# Human serum proteins photo-crosslinked to AmBisome liposomes, with versus without UV

AmBisome is a clinical liposome formulation of the antifungal amphotericin B. The liposomes were incubated in undiluted human serum, and proteins touching their surface were captured with a photoaffinity method: a photoreactive lipid probe forms covalent bonds with nearby proteins under UV light, and the tagged proteins are then enriched. Samples that were not exposed to UV show proteins that co-purify without crosslinking, so proteins higher with UV are the likely true corona components.

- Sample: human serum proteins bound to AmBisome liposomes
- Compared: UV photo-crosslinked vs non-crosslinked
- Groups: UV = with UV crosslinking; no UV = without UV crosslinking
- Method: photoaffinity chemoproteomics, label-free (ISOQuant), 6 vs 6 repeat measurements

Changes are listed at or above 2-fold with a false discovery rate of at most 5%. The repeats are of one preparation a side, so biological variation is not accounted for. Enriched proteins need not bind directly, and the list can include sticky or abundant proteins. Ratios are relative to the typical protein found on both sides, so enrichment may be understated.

Of 45 proteins compared, 9 were enriched.

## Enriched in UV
- APOE | 56x, 6/6 agree
- APCS | 8.9x, 6/6 agree
- APOH | 5.3x, 6/6 agree
- APOC3 | 4.2x, 6/6 agree
- APOA1 | 4x, 6/6 agree
- APOA2 | 3.4x, 6/6 agree
- APOC1 | 3.1x, 6/6 agree
- APOC2 | 3x, 6/6 agree

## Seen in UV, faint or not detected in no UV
- APOA4 | 6/6 replicates

Nearly every protein enriched by crosslinking is an apolipoprotein, led by apolipoprotein E and including A-I, A-II, A-IV, C-I, C-II and C-III. Serum amyloid P-component and beta-2-glycoprotein 1, both known to bind lipid or phospholipid surfaces, also rise. The six replicates per condition are technical repeats, not independent sera.